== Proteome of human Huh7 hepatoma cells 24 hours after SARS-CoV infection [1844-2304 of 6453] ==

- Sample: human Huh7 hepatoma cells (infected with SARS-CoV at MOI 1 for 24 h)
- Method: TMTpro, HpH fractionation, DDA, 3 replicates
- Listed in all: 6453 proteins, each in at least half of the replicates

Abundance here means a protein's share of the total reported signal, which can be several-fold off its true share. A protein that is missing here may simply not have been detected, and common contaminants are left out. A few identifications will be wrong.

UTP11 (Probable U3 small nucleolar RNA-associated protein 11): 0.012%; TOLLIP (Toll-interacting protein): 0.012%; ATXN10 (Ataxin-10): 0.012%; ZW10 (Centromere/kinetochore protein zw10 homolog): 0.012%; NIFK (MKI67 FHA domain-interacting nucleolar phosphoprotein): 0.012%; SUMO2 (Small ubiquitin-related modifier 2): 0.012%; TBCE (Tubulin-specific chaperone E): 0.012%; NUP88 (Nuclear pore complex protein Nup88): 0.012%; AIFM2 (Ferroptosis suppressor protein 1): 0.012%; SLC12A7 (Solute carrier family 12 member 7): 0.012%; NUBPL (Iron-sulfur cluster transfer protein NUBPL): 0.012%; BRIX1 (Ribosome biogenesis protein BRX1 homolog): 0.012%; BPNT1 (3'(2'),5'-bisphosphate nucleotidase 1): 0.012%; HEXA (Beta-hexosaminidase subunit alpha): 0.012%; ALG2 (Alpha-1,3/1,6-mannosyltransferase ALG2): 0.012%; POFUT1 (GDP-fucose protein O-fucosyltransferase 1): 0.012%; CTPS2 (CTP synthase 2): 0.012%; VAC14 (Protein VAC14 homolog): 0.012%; EIF2B2 (Translation initiation factor eIF2B subunit beta): 0.012%; TMF1 (TATA element modulatory factor): 0.012%; ATAD2 (ATPase family AAA domain-containing protein 2): 0.012%; MRPL19 (Large ribosomal subunit protein bL19m): 0.012%.
MMAB (Corrinoid adenosyltransferase MMAB): 0.012%; ARSL (Arylsulfatase L): 0.012%; WDR75 (WD repeat-containing protein 75): 0.012%; RPRD1B (Regulation of nuclear pre-mRNA domain-containing protein 1B): 0.012%; TNS3 (Tensin-3): 0.012%; RPL14 (Large ribosomal subunit protein eL14): 0.012%; EIF2B1 (Translation initiation factor eIF2B subunit alpha): 0.012%; SPTLC1 (Serine palmitoyltransferase 1): 0.012%; ANXA3 (Annexin A3): 0.012%; ATP6V0A1 (V-type proton ATPase 116 kDa subunit a 1): 0.012%; GAA (Lysosomal alpha-glucosidase): 0.012%; ERH (Enhancer of rudimentary homolog): 0.012%; SNX6 (Sorting nexin-6): 0.012%; TMT1B (Thiol S-methyltransferase TMT1B): 0.012%; RTN3 (Reticulon-3): 0.012%; DDX10 (Probable ATP-dependent RNA helicase DDX10): 0.012%; AGFG1 (Arf-GAP domain and FG repeat-containing protein 1): 0.012%; POLR3A (DNA-directed RNA polymerase III subunit RPC1): 0.012%; EXOSC6 (Exosome complex component MTR3): 0.012%; SUOX (Sulfite oxidase, mitochondrial): 0.012%; RIOX2 (Ribosomal oxygenase 2): 0.012%; MRPL15 (Large ribosomal subunit protein uL15m): 0.012%.
COG2 (Conserved oligomeric Golgi complex subunit 2): 0.012%; EARS2 (Nondiscriminating glutamyl-tRNA synthetase EARS2, mitochondrial): 0.012%; EPS8 (Epidermal growth factor receptor kinase substrate 8): 0.012%; ALG5 (Dolichyl-phosphate beta-glucosyltransferase): 0.012%; GALNT7 (N-acetylgalactosaminyltransferase 7): 0.011%; PLD3 (5'-3' exonuclease PLD3): 0.011%; NUP58 (Nucleoporin p58/p45): 0.011%; RFC3 (Replication factor C subunit 3): 0.011%; PMM2 (Phosphomannomutase 2): 0.011%; COG7 (Conserved oligomeric Golgi complex subunit 7): 0.011%; HSPA14 (Heat shock 70 kDa protein 14): 0.011%; METTL3 (N(6)-adenosine-methyltransferase catalytic subunit METTL3): 0.011%; PSMB3 (Proteasome subunit beta type-3): 0.011%; CDK2 (Cyclin-dependent kinase 2): 0.011%; HMGN2 (Non-histone chromosomal protein HMG-17): 0.011%; CEBPZ (CCAAT/enhancer-binding protein zeta): 0.011%; NEU1 (Sialidase-1): 0.011%; INTS1 (Integrator complex subunit 1): 0.011%; SMAP (Small acidic protein): 0.011%; CHMP1A (Charged multivesicular body protein 1a): 0.011%; MRPS31 (Small ribosomal subunit protein mS31): 0.011%; TPST1 (Protein-tyrosine sulfotransferase 1): 0.011%.
IPO4 (Importin-4): 0.011%; CHST13 (Carbohydrate sulfotransferase 13): 0.011%; CSTF1 (Cleavage stimulation factor subunit 1): 0.011%; GPAA1 (GPI-anchor transamidase component GPAA1): 0.011%; HINT2 (Adenosine 5'-monophosphoramidase HINT2): 0.011%; COMT (Catechol O-methyltransferase): 0.011%; ATAD3B (ATPase family AAA domain-containing protein 3B): 0.011%; CCDC6 (Coiled-coil domain-containing protein 6): 0.011%; DUT (Deoxyuridine 5'-triphosphate nucleotidohydrolase, mitochondrial): 0.011%; FADS1 (Acyl-CoA (8-3)-desaturase): 0.011%; RBM8A (RNA-binding protein 8A): 0.011%; FAM114A1 (Protein NOXP20): 0.011%; GMPPA (Mannose-1-phosphate guanylyltransferase regulatory subunit alpha): 0.011%; TFIP11 (Tuftelin-interacting protein 11): 0.011%; ACTR1A (Alpha-centractin): 0.011%; GALK1 (Galactokinase): 0.011%; TOM1 (Target of Myb1 membrane trafficking protein): 0.011%; LSR (Lipolysis-stimulated lipoprotein receptor): 0.011%; SLC1A5 (Neutral amino acid transporter B(0)): 0.011%; KIAA0319L (Dyslexia-associated protein KIAA0319-like protein): 0.011%; SCAF11 (Protein SCAF11): 0.011%; MSMO1 (Methylsterol monooxygenase 1): 0.011%.
WDR5 (WD repeat-containing protein 5): 0.011%; ELAC2 (Zinc phosphodiesterase ELAC protein 2): 0.011%; UBA5 (Ubiquitin-like modifier-activating enzyme 5): 0.011%; HBS1L (HBS1-like protein): 0.011%; SH3TC1 (SH3 domain and tetratricopeptide repeat-containing protein 1): 0.011%; TERF2IP (Telomeric repeat-binding factor 2-interacting protein 1): 0.011%; BAG3 (BAG family molecular chaperone regulator 3): 0.011%; AP3M1 (AP-3 complex subunit mu-1): 0.011%; RPLP1 (Large ribosomal subunit protein P1): 0.011%; EMD (Emerin): 0.011%; HGS (Hepatocyte growth factor-regulated tyrosine kinase substrate): 0.011%; SUPV3L1 (ATP-dependent RNA helicase SUPV3L1, mitochondrial): 0.011%; DNAJC2 (DnaJ homolog subfamily C member 2): 0.011%; GALM (Galactose mutarotase): 0.011%; PIN1 (Peptidyl-prolyl cis-trans isomerase NIMA-interacting 1): 0.011%; ADK (Adenosine kinase): 0.011%; NUP160 (Nuclear pore complex protein Nup160): 0.011%; XPC (DNA repair protein complementing XP-C cells): 0.011%; CEP170 (Centrosomal protein of 170 kDa): 0.011%; UCHL3 (Ubiquitin carboxyl-terminal hydrolase isozyme L3): 0.011%; HIBADH (3-hydroxyisobutyrate dehydrogenase, mitochondrial): 0.011%; MRPS26 (Small ribosomal subunit protein mS26): 0.011%.
ATP2C1 (Calcium-transporting ATPase type 2C member 1): 0.011%; UQCRQ (Cytochrome b-c1 complex subunit 8): 0.011%; DDX49 (Probable ATP-dependent RNA helicase DDX49): 0.011%; IQSEC1 (IQ motif and SEC7 domain-containing protein 1): 0.011%; TFG (Protein TFG): 0.011%; DDI2 (Protein DDI1 homolog 2): 0.011%; CLASP2 (CLIP-associating protein 2): 0.011%; SERPING1 (Plasma protease C1 inhibitor): 0.011%; NT5DC1 (5'-nucleotidase domain-containing protein 1): 0.011%; LEMD2 (LEM domain-containing protein 2): 0.011%; PARN (Poly(A)-specific ribonuclease PARN): 0.011%; BCAT2 (Branched-chain-amino-acid aminotransferase, mitochondrial): 0.011%; PUM1 (Pumilio homolog 1): 0.011%; EPB41 (Protein 4.1): 0.011%; CUL4A (Cullin-4A): 0.011%; SMARCB1 (SWI/SNF-related matrix-associated actin-dependent regulator of chromatin subfamily B member 1): 0.011%; HSDL1 (Inactive hydroxysteroid dehydrogenase-like protein 1): 0.011%; SNX27 (Sorting nexin-27): 0.011%; TAF15 (TATA-binding protein-associated factor 2N): 0.011%; RNF20 (E3 ubiquitin-protein ligase BRE1A): 0.011%; NFU1 (NFU1 iron-sulfur cluster scaffold homolog, mitochondrial): 0.011%; ALDH16A1 (Aldehyde dehydrogenase family 16 member A1): 0.011%.
CPSF2 (Cleavage and polyadenylation specificity factor subunit 2): 0.011%; PCBD1 (Pterin-4-alpha-carbinolamine dehydratase): 0.011%; MRPL44 (Large ribosomal subunit protein mL44): 0.011%; LAMA5 (Laminin subunit alpha-5): 0.011%; RBBP7 (Histone-binding protein RBBP7): 0.011%; ARF4 (ADP-ribosylation factor 4): 0.011%; SERPINE1 (Plasminogen activator inhibitor 1): 0.011%; RPL29 (Large ribosomal subunit protein eL29): 0.011%; GYS1 (Glycogen [starch] synthase, muscle): 0.011%; TLK2 (Serine/threonine-protein kinase tousled-like 2): 0.011%; CNOT3 (CCR4-NOT transcription complex subunit 3): 0.011%; TATDN1 (Deoxyribonuclease TATDN1): 0.011%; GNE (Bifunctional UDP-N-acetylglucosamine 2-epimerase/N-acetylmannosamine kinase): 0.011%; SNRPG (Small nuclear ribonucleoprotein G): 0.011%; TACO1 (Translational activator of cytochrome c oxidase 1): 0.011%; NID1 (Nidogen-1): 0.011%; SAR1A (Small COPII coat GTPase SAR1A): 0.011%; TOR1AIP2 (Torsin-1A-interacting protein 2): 0.011%; SEH1L (Nucleoporin SEH1): 0.011%; PAK1IP1 (p21-activated protein kinase-interacting protein 1): 0.011%; CLTB (Clathrin light chain B): 0.011%; VPS26A (Vacuolar protein sorting-associated protein 26A): 0.011%.
BZW2 (eIF5-mimic protein 1): 0.011%; ZMAT2 (Zinc finger matrin-type protein 2): 0.011%; RAC1 (Ras-related C3 botulinum toxin substrate 1): 0.011%; INTS3 (Integrator complex subunit 3): 0.011%; CETN2 (Centrin-2): 0.011%; LSM4 (U6 snRNA-associated Sm-like protein LSm4): 0.011%; PPIL4 (Peptidyl-prolyl cis-trans isomerase-like 4): 0.011%; MYG1 (MYG1 exonuclease): 0.011%; COASY (Bifunctional coenzyme A synthase): 0.011%; IDH3G (Isocitrate dehydrogenase [NAD] subunit gamma, mitochondrial): 0.011%; TMEM126A (Transmembrane protein 126A): 0.011%; RALB (Ras-related protein Ral-B): 0.011%; ITPA (Inosine triphosphate pyrophosphatase): 0.011%; ZNF787 (Zinc finger protein 787): 0.011%; FASTKD5 (FAST kinase domain-containing protein 5, mitochondrial): 0.011%; RIDA (2-iminobutanoate/2-iminopropanoate deaminase): 0.011%; DRG2 (Developmentally-regulated GTP-binding protein 2): 0.011%; PRKAR1A (cAMP-dependent protein kinase type I-alpha regulatory subunit): 0.011%; DPP9 (Dipeptidyl peptidase 9): 0.011%; S100P (Protein S100-P): 0.011%; GPRC5C (G-protein coupled receptor family C group 5 member C): 0.011%; DDT (D-dopachrome decarboxylase): 0.011%.
STX12 (Syntaxin-12): 0.011%; PRKAG1 (5'-AMP-activated protein kinase subunit gamma-1): 0.011%; DUSP3 (Dual specificity protein phosphatase 3): 0.011%; ILVBL (2-hydroxyacyl-CoA lyase 2): 0.011%; SLC2A1 (Solute carrier family 2, facilitated glucose transporter member 1): 0.01%; MOSPD2 (Motile sperm domain-containing protein 2): 0.01%; CWC15 (Spliceosome-associated protein CWC15 homolog): 0.01%; TBC1D5 (TBC1 domain family member 5): 0.01%; CHMP4A (Charged multivesicular body protein 4a): 0.01%; POLR3B (DNA-directed RNA polymerase III subunit RPC2): 0.01%; MGST1 (Microsomal glutathione S-transferase 1): 0.01%; WDHD1 (WD repeat and HMG-box DNA-binding protein 1): 0.01%; CBR1 (Carbonyl reductase [NADPH] 1): 0.01%; UCHL5 (Ubiquitin carboxyl-terminal hydrolase isozyme L5): 0.01%; EXOSC5 (Exosome complex component RRP46): 0.01%; ARHGAP18 (Rho GTPase-activating protein 18): 0.01%; QSOX2 (Sulfhydryl oxidase 2): 0.01%; NCAPH (Condensin complex subunit 2): 0.01%; GAMT (Guanidinoacetate N-methyltransferase): 0.01%; POGLUT2 (Protein O-glucosyltransferase 2): 0.01%; CISD1 (CDGSH iron-sulfur domain-containing protein 1): 0.01%; ARMT1 (Damage-control phosphatase ARMT1): 0.01%.
ATAD3A (ATPase family AAA domain-containing protein 3A): 0.01%; FNBP1L (Formin-binding protein 1-like): 0.01%; LGALS8 (Galectin-8): 0.01%; GIGYF2 (GRB10-interacting GYF protein 2): 0.01%; MTHFD2 (Bifunctional methylenetetrahydrofolate dehydrogenase/cyclohydrolase, mitochondrial): 0.01%; AK1 (Adenylate kinase isoenzyme 1): 0.01%; MON2 (Protein MON2 homolog): 0.01%; HLTF (Helicase-like transcription factor): 0.01%; HGD (Homogentisate 1,2-dioxygenase): 0.01%; ACOT7 (Cytosolic acyl coenzyme A thioester hydrolase): 0.01%; SF3A2 (Splicing factor 3A subunit 2): 0.01%; MTAP (S-methyl-5'-thioadenosine phosphorylase): 0.01%; PPWD1 (Peptidylprolyl isomerase domain and WD repeat-containing protein 1): 0.01%; ANO6 (Anoctamin-6): 0.01%; AKR1B1 (Aldo-keto reductase family 1 member B1): 0.01%; THOC7 (THO complex subunit 7): 0.01%; NEK9 (Serine/threonine-protein kinase Nek9): 0.01%; WARS1 (Tryptophan--tRNA ligase, cytoplasmic): 0.01%; IWS1 (Protein IWS1 homolog): 0.01%; POLR2E (DNA-directed RNA polymerases I, II, and III subunit RPABC1): 0.01%; TBL3 (Transducin beta-like protein 3): 0.01%; PARD6B (Partitioning defective 6 homolog beta): 0.01%.
MAN2B1 (Lysosomal alpha-mannosidase): 0.01%; ANKFY1 (Rabankyrin-5): 0.01%; SNX3 (Sorting nexin-3): 0.01%; HAGH (Hydroxyacylglutathione hydrolase, mitochondrial): 0.01%; MRPL38 (Large ribosomal subunit protein mL38): 0.01%; PSME4 (Proteasome activator complex subunit 4): 0.01%; ILK (Scaffold protein ILK): 0.01%; PIGK (GPI-anchor transamidase): 0.01%; COL14A1 (Collagen alpha-1(XIV) chain): 0.01%; ATP5MJ (ATP synthase F(0) complex subunit j, mitochondrial): 0.01%; PELO (Protein pelota homolog): 0.01%; UBE2K (Ubiquitin-conjugating enzyme E2 K): 0.01%; ITGB5 (Integrin beta-5): 0.01%; AGRN (Agrin): 0.01%; PTPN2 (Tyrosine-protein phosphatase non-receptor type 2): 0.01%; TBC1D15 (TBC1 domain family member 15): 0.01%; XPNPEP3 (Xaa-Pro aminopeptidase 3): 0.01%; VAV2 (Guanine nucleotide exchange factor VAV2): 0.01%; EXOC4 (Exocyst complex component 4): 0.01%; EXOC8 (Exocyst complex component 8): 0.01%; CSK (Tyrosine-protein kinase CSK): 0.01%; NAPG (Gamma-soluble NSF attachment protein): 0.01%.
ATP6AP1 (V-type proton ATPase subunit S1): 0.01%; BMS1 (Ribosome biogenesis protein BMS1 homolog): 0.01%; NELFB (Negative elongation factor B): 0.01%; TUBGCP2 (Gamma-tubulin complex component 2): 0.01%; WDR26 (WD repeat-containing protein 26): 0.01%; NCOR1 (Nuclear receptor corepressor 1): 0.01%; RACGAP1 (Rac GTPase-activating protein 1): 0.01%; GCDH (Glutaryl-CoA dehydrogenase, mitochondrial): 0.01%; RUSF1 (RUS family member 1): 0.01%; UTP4 (U3 small nucleolar RNA-associated protein 4 homolog): 0.01%; GET3 (ATPase GET3): 0.01%; SMARCD1 (SWI/SNF-related matrix-associated actin-dependent regulator of chromatin subfamily D member 1): 0.01%; OTUB1 (Ubiquitin thioesterase OTUB1): 0.0099%; ARMCX3 (Armadillo repeat-containing X-linked protein 3): 0.0099%; WASHC4 (WASH complex subunit 4): 0.0099%; CARHSP1 (Calcium-regulated heat-stable protein 1): 0.0099%; KIF14 (Kinesin-like protein KIF14): 0.0099%; EXOSC7 (Exosome complex component RRP42): 0.0099%; LSG1 (Large subunit GTPase 1 homolog): 0.0099%; EPS8L2 (Epidermal growth factor receptor kinase substrate 8-like protein 2): 0.0099%; HDHD3 (Haloacid dehalogenase-like hydrolase domain-containing protein 3): 0.0099%; DDX54 (ATP-dependent RNA helicase DDX54): 0.0099%.
PWP2 (Periodic tryptophan protein 2 homolog): 0.0099%; AKAP8 (A-kinase anchor protein 8): 0.0099%; ERLEC1 (Endoplasmic reticulum lectin 1): 0.0099%; RMDN3 (Regulator of microtubule dynamics protein 3): 0.0099%; MAD1L1 (Mitotic spindle assembly checkpoint protein MAD1): 0.0099%; NIP7 (60S ribosome subunit biogenesis protein NIP7 homolog): 0.0099%; ADRM1 (Proteasomal ubiquitin receptor ADRM1): 0.0099%; ATP6V0D1 (V-type proton ATPase subunit d 1): 0.0099%; PLXNB1 (Plexin-B1): 0.0099%; IGSF1 (Immunoglobulin superfamily member 1): 0.0098%; CDK5RAP3 (CDK5 regulatory subunit-associated protein 3): 0.0098%; OXSR1 (Serine/threonine-protein kinase OSR1): 0.0098%; PPAN (Suppressor of SWI4 1 homolog): 0.0098%; NARS2 (Asparaginyl-tRNA synthetase): 0.0098%; ZMYND8 (MYND-type zinc finger-containing chromatin reader ZMYND8): 0.0098%; DNAJC10 (DnaJ homolog subfamily C member 10): 0.0098%; SEC24A (Protein transport protein Sec24A): 0.0098%; NEDD8 (Ubiquitin-like protein NEDD8): 0.0098%; NUCKS1 (Nuclear ubiquitous casein and cyclin-dependent kinase substrate 1): 0.0098%; PAM16 (Mitochondrial import inner membrane translocase subunit TIM16): 0.0098%; DNM2 (Dynamin-2): 0.0097%; NDUFB4 (NADH dehydrogenase [ubiquinone] 1 beta subcomplex subunit 4): 0.0097%.
TPM1 (Tropomyosin alpha-1 chain): 0.0097%; FIBP (Acidic fibroblast growth factor intracellular-binding protein): 0.0097%; NDUFA12 (NADH dehydrogenase [ubiquinone] 1 alpha subcomplex subunit 12): 0.0097%; CWC22 (Pre-mRNA-splicing factor CWC22 homolog): 0.0097%; FBXO2 (F-box only protein 2): 0.0097%; GALNT1 (Polypeptide N-acetylgalactosaminyltransferase 1): 0.0097%; SNX1 (Sorting nexin-1): 0.0097%; ETFDH (Electron transfer flavoprotein-ubiquinone oxidoreductase, mitochondrial): 0.0097%; RBM34 (RNA-binding protein 34): 0.0097%; NDUFB6 (NADH dehydrogenase [ubiquinone] 1 beta subcomplex subunit 6): 0.0097%; ZNF444 (Zinc finger protein 444): 0.0097%; RAB8A (Ras-related protein Rab-8A): 0.0097%; RPL7L1 (Ribosomal protein uL30-like): 0.0097%; CHID1 (Chitinase domain-containing protein 1): 0.0097%; ELP3 (Elongator complex protein 3): 0.0096%; COG8 (Conserved oligomeric Golgi complex subunit 8): 0.0096%; TWF2 (Twinfilin-2): 0.0096%; MRPL46 (Large ribosomal subunit protein mL46): 0.0096%; SAR1B (Small COPII coat GTPase SAR1B): 0.0096%; GMPPB (Mannose-1-phosphate guanylyltransferase catalytic subunit beta): 0.0096%; SEPTIN11 (Septin-11): 0.0096%; ADI1 (Acireductone dioxygenase): 0.0096%.
DDX39A (ATP-dependent RNA helicase DDX39A): 0.0096%; ACSS2 (Acetyl-coenzyme A synthetase, cytoplasmic): 0.0096%; LUC7L2 (Putative RNA-binding protein Luc7-like 2): 0.0096%; EDC3 (Enhancer of mRNA-decapping protein 3): 0.0096%; YIPF6 (Protein YIPF6): 0.0096%; SLC25A10 (Mitochondrial dicarboxylate carrier): 0.0096%; MIPEP (Mitochondrial intermediate peptidase): 0.0096%; DBR1 (Lariat debranching enzyme): 0.0096%; GLUL (Glutamine synthetase): 0.0095%; DHX29 (ATP-dependent RNA helicase DHX29): 0.0095%; NT5DC2 (5'-nucleotidase domain-containing protein 2): 0.0095%; EIF2B5 (Translation initiation factor eIF2B subunit epsilon): 0.0095%; STX3 (Syntaxin-3): 0.0095%; TUBB6 (Tubulin beta-6 chain): 0.0095%; SCYL1 (N-terminal kinase-like protein): 0.0095%; NUP35 (Nucleoporin NUP35): 0.0095%; NDUFV2 (NADH dehydrogenase [ubiquinone] flavoprotein 2, mitochondrial): 0.0095%; H2AC25 (Histone H2A type 3): 0.0095%; CCS (Copper chaperone for superoxide dismutase): 0.0095%; PDCD10 (Programmed cell death protein 10): 0.0095%; SRFBP1 (Serum response factor-binding protein 1): 0.0095%; COA3 (Cytochrome c oxidase assembly factor 3 homolog, mitochondrial): 0.0095%.
MTPAP (Poly(A) RNA polymerase, mitochondrial): 0.0095%; PDCD6 (Programmed cell death protein 6): 0.0095%; SUN1 (SUN domain-containing protein 1): 0.0095%; HMOX2 (Heme oxygenase 2): 0.0095%; MRPL3 (Large ribosomal subunit protein uL3m): 0.0094%; LRBA (Lipopolysaccharide-responsive and beige-like anchor protein): 0.0094%; GNA11 (Guanine nucleotide-binding protein subunit alpha-11): 0.0094%; PAIP1 (Polyadenylate-binding protein-interacting protein 1): 0.0094%; EIF2AK2 (Interferon-induced, double-stranded RNA-activated protein kinase): 0.0094%; NT5C3A (Cytosolic 5'-nucleotidase 3A): 0.0094%; ATP5MK (ATP synthase F(0) complex subunit k, mitochondrial): 0.0094%; ERGIC3 (Endoplasmic reticulum-Golgi intermediate compartment protein 3): 0.0094%; GTF2E2 (Transcription initiation factor IIE subunit beta): 0.0094%; NDRG3 (Protein NDRG3): 0.0094%; CYP27A1 (Sterol 26-hydroxylase, mitochondrial): 0.0094%; PRKAA1 (5'-AMP-activated protein kinase catalytic subunit alpha-1): 0.0094%; YES1 (Tyrosine-protein kinase Yes): 0.0094%; NDUFS7 (NADH dehydrogenase [ubiquinone] iron-sulfur protein 7, mitochondrial): 0.0094%; MAP2K2 (Dual specificity mitogen-activated protein kinase kinase 2): 0.0094%; CPM (Carboxypeptidase M): 0.0093%; LAMP2 (Lysosome-associated membrane glycoprotein 2): 0.0093%; GCC2 (GRIP and coiled-coil domain-containing protein 2): 0.0093%.
NDUFAF1 (Complex I intermediate-associated protein 30, mitochondrial): 0.0093%; MRPL39 (Large ribosomal subunit protein mL39): 0.0093%; PHACTR4 (Phosphatase and actin regulator 4): 0.0093%; PDPR (Pyruvate dehydrogenase phosphatase regulatory subunit, mitochondrial): 0.0093%; MFAP1 (Microfibrillar-associated protein 1): 0.0093%; PPP2R1B (Serine/threonine-protein phosphatase 2A 65 kDa regulatory subunit A beta isoform): 0.0093%; CDC42EP1 (Cdc42 effector protein 1): 0.0093%; OSBPL9 (Oxysterol-binding protein-related protein 9): 0.0093%; STX7 (Syntaxin-7): 0.0093%; MTA1 (Metastasis-associated protein MTA1): 0.0093%; PATL1 (Protein PAT1 homolog 1): 0.0093%; SMPDL3B (Acid sphingomyelinase-like phosphodiesterase 3b): 0.0093%; MRPS15 (Small ribosomal subunit protein uS15m): 0.0092%; SPTBN2 (Spectrin beta chain, non-erythrocytic 2): 0.0092%; MRPL47 (Large ribosomal subunit protein uL29m): 0.0092%; TBL2 (Transducin beta-like protein 2): 0.0092%; CCDC50 (Coiled-coil domain-containing protein 50): 0.0092%; TCEA3 (Transcription elongation factor A protein 3): 0.0092%; NDUFB10 (NADH dehydrogenase [ubiquinone] 1 beta subcomplex subunit 10): 0.0092%; SNRPD1 (Small nuclear ribonucleoprotein Sm D1): 0.0092%; CES1 (Liver carboxylesterase 1): 0.0092%; XRCC1 (DNA repair protein XRCC1): 0.0092%.
NOL10 (Nucleolar protein 10): 0.0092%; SERPINB6 (Serpin B6): 0.0091%; BCS1L (Mitochondrial chaperone BCS1): 0.0091%; ZCCHC8 (Zinc finger CCHC domain-containing protein 8): 0.0091%; SCO1 (Protein SCO1 homolog, mitochondrial): 0.0091%; DDX20 (Probable ATP-dependent RNA helicase DDX20): 0.0091%; LIN7C (Protein lin-7 homolog C): 0.0091%; PLPBP (Pyridoxal phosphate homeostasis protein): 0.0091%; CLIP2 (CAP-Gly domain-containing linker protein 2): 0.0091%; PAK4 (Serine/threonine-protein kinase PAK 4): 0.0091%; NVL (Nuclear valosin-containing protein-like): 0.0091%; RBM19 (Probable RNA-binding protein 19): 0.0091%; SYNJ2BP (Synaptojanin-2-binding protein): 0.0091%; COPS3 (COP9 signalosome complex subunit 3): 0.0091%; SNX12 (Sorting nexin-12): 0.0091%; TBK1 (Serine/threonine-protein kinase TBK1): 0.0091%; CTSC (Dipeptidyl peptidase 1): 0.0091%; TKFC (Triokinase/FMN cyclase): 0.0091%; NAA10 (N-alpha-acetyltransferase 10): 0.0091%; ATP5F1E (ATP synthase F(1) complex subunit epsilon, mitochondrial): 0.009%; COIL (Coilin): 0.009%; DHRS4 (Dehydrogenase/reductase SDR family member 4): 0.009%.
ARG1 (Arginase-1): 0.009%; SQOR (Sulfide:quinone oxidoreductase, mitochondrial): 0.009%; TMED7 (Transmembrane emp24 domain-containing protein 7): 0.009%; SHC1 (SHC-transforming protein 1): 0.009%; FRK (Tyrosine-protein kinase FRK): 0.009%; PCID2 (PCI domain-containing protein 2): 0.009%; DDX55 (ATP-dependent RNA helicase DDX55): 0.009%; WDR77 (Methylosome protein WDR77): 0.009%; RBPJ (Recombining binding protein suppressor of hairless): 0.009%; GOLPH3 (Golgi phosphoprotein 3): 0.009%; CLPTM1L (Lipid scramblase CLPTM1L): 0.009%; KLC1 (Kinesin light chain 1): 0.009%; COG1 (Conserved oligomeric Golgi complex subunit 1): 0.009%; ADAM10 (Disintegrin and metalloproteinase domain-containing protein 10): 0.009%; BCAS2 (Pre-mRNA-splicing factor SPF27): 0.009%; SEC11A (Signal peptidase complex catalytic subunit SEC11A): 0.009%; EXOSC2 (Exosome complex component RRP4): 0.009%; CDC23 (Cell division cycle protein 23 homolog): 0.009%; DECR2 (Peroxisomal 2,4-dienoyl-CoA reductase [(3E)-enoyl-CoA-producing]): 0.009%; UHRF1 (E3 ubiquitin-protein ligase UHRF1): 0.0089%; DMAP1 (DNA methyltransferase 1-associated protein 1): 0.0089%; UBXN1 (UBX domain-containing protein 1): 0.0089%.
RPL37 (Large ribosomal subunit protein eL37): 0.0089%; DERA (Deoxyribose-phosphate aldolase): 0.0089%; ADISSP (Adipose-secreted signaling protein): 0.0089%; ZC3HC1 (Zinc finger C3HC-type protein 1): 0.0089%; PFN2 (Profilin-2): 0.0089%; ARFGAP2 (ADP-ribosylation factor GTPase-activating protein 2): 0.0089%; CCDC25 (Coiled-coil domain-containing protein 25): 0.0089%; OS9 (Protein OS-9): 0.0089%; ATXN2 (Ataxin-2): 0.0089%; MINPP1 (Multiple inositol polyphosphate phosphatase 1): 0.0089%; THOC6 (THO complex subunit 6): 0.0088%; ARFGAP3 (ADP-ribosylation factor GTPase-activating protein 3): 0.0088%; SKIC3 (Superkiller complex protein 3): 0.0088%; POLR2C (DNA-directed RNA polymerase II subunit RPB3): 0.0088%; PFDN6 (Prefoldin subunit 6): 0.0088%; TMCO1 (Calcium load-activated calcium channel): 0.0088%; NUDCD3 (NudC domain-containing protein 3): 0.0088%; SLC25A15 (Mitochondrial ornithine transporter 1): 0.0088%; MRPL16 (Large ribosomal subunit protein uL16m): 0.0088%; AKR7A2 (Aflatoxin B1 aldehyde reductase member 2): 0.0088%; BRD4 (Bromodomain-containing protein 4): 0.0088%; RAP1B (Ras-related protein Rap-1b): 0.0088%.
AMT (Aminomethyltransferase, mitochondrial): 0.0088%; CBX1 (Chromobox protein homolog 1): 0.0088%; FOXRED1 (FAD-dependent oxidoreductase domain-containing protein 1): 0.0088%; PEG10 (Retrotransposon-derived protein PEG10): 0.0088%; TM9SF1 (Transmembrane 9 superfamily member 1): 0.0087%; PPHLN1 (Periphilin-1): 0.0087%; MRPL27 (Large ribosomal subunit protein bL27m): 0.0087%; DNAAF5 (Dynein axonemal assembly factor 5): 0.0087%; EXOC1 (Exocyst complex component 1): 0.0087%; ARHGEF1 (Rho guanine nucleotide exchange factor 1): 0.0087%; CDC42BPB (Serine/threonine-protein kinase MRCK beta): 0.0087%; METAP1 (Methionine aminopeptidase 1): 0.0087%; RER1 (Protein RER1): 0.0087%; ZC3H7A (Zinc finger CCCH domain-containing protein 7A): 0.0087%; AAMP (Angio-associated migratory cell protein): 0.0087%; DMD (Dystrophin): 0.0087%; DDC (Aromatic-L-amino-acid decarboxylase): 0.0087%; MICOS13 (MICOS complex subunit MIC13): 0.0087%; TXNDC17 (Thioredoxin domain-containing protein 17): 0.0087%; GRWD1 (Glutamate-rich WD repeat-containing protein 1): 0.0087%; WASL (Actin nucleation-promoting factor WASL): 0.0086%.